## Poly(ADP-ribose) polymerase family member 12 (PARP12) in Gallus gallus

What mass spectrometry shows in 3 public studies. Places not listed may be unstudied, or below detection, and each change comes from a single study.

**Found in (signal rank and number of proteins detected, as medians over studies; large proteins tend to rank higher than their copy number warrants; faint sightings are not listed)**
• bursa of Fabricius (Gallus gallus with Reticuloendotheliosis virus) | #3300 of 5600 (1 study)
• liver | #3600 of 5300 (1 study)

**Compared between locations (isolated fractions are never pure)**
• migrasomes (collagen) vs cell body, in Gallus gallus embryo cells: 1.9× lower (n=3)
• migrasomes (trypsin) vs cell body, in Gallus gallus embryo cells: 1.9× lower (n=2)